## GFAP (Glial fibrillary acidic protein) in Chlorocebus sabaeus

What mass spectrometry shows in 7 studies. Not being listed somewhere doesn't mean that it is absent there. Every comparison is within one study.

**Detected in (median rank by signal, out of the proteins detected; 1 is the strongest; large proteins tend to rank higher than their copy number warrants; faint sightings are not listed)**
Vero E6 cells (Chlorocebus sabaeus with Severe acute respiratory syndrome coronavirus 2); #360 of 2900 (6 studies, 58 to 1900)
COS-7 cells; #780 of 7900 (1 study)
Vero E6 cells; #1600 of 6100 (1 study)